# Effect of the RARβ2 agonist AC261066 on liver anionic metabolites of high-fat-fed male C57BL/6 mice

AC261066 is a synthetic retinoid that selectively activates retinoic acid receptor β2, a nuclear receptor that controls gene expression. Male C57BL/6 mice were fed a 60%-fat diet for four months. For the last two months they received either AC261066 (3 mg per 100 ml) or vehicle (0.2% DMSO) in their drinking water. Livers were collected after an overnight fast and analysed by hydrophilic-interaction LC-QTOF in negative ion mode.

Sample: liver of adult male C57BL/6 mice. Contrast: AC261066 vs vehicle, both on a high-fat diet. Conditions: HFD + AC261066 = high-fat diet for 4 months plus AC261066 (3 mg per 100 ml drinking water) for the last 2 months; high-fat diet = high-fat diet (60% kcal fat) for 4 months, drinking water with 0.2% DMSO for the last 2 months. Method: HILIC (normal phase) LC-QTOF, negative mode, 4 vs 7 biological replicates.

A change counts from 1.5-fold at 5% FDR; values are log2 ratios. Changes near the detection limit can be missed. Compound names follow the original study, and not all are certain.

Of 255 compounds compared, 3 were higher and none lower in “HFD + AC261066” than in “high-fat diet”.

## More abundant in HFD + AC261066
{"compound": "2-Aminoadipic acid", "log2 fold change": "+2.8", "consistent replicates": "4/4"}
{"compound": "5-Methylcytidine", "log2 fold change": "+2.4", "consistent replicates": "4/4"}
{"compound": "Gluconic acid", "log2 fold change": "+1.0", "consistent replicates": "4/4"}

Few metabolites in this mode pass the test for a change with the drug, and all of those rise. 2-Aminoadipic acid, an intermediate of lysine breakdown, is 7-fold higher, and 5-methylcytidine is 5.3-fold higher.